**Bos taurus Prefoldin subunit 4 (PFDN4)**

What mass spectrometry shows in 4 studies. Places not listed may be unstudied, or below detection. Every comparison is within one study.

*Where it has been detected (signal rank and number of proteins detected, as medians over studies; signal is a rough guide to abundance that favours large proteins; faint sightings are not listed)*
skeletal muscle | #67 of 940 (1 study)
granulosa cells | #1600 of 4100 (1 study)
MDBK cells (Bos taurus with Caprine alphaherpesvirus 1) | #1700 of 3100 (1 study)
MDBK cells | #1700 of 3100 (1 study)

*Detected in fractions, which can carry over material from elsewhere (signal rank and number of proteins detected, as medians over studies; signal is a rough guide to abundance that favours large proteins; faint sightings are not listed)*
oviduct, decellularized extracellular matrix | #550 of 2500 (1 study)